**Dmel\CG2841 (EG:BACH48C10.5 protein) in Drosophila melanogaster**

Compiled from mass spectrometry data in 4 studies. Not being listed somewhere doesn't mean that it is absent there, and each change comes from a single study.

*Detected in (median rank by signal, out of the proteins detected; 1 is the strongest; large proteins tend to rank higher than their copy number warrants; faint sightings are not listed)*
prepupa — no. 1900 of 6900 (1 study)
larva — no. 1700 of 5000 (1 study)
testis — no. 3200 of 5700 (1 study)

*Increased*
whole third instar Drosophila melanogaster larvae; heterozygous dilp1 mutation vs mtDNA mutator alone: 1.6x (n=4)

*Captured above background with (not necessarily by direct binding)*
anti-FLAG pull-downs from Drosophila melanogaster ovaries; H2A.Z-FlagHA pull-down vs control pull-down: quantified only in H2A.Z bait (n=3)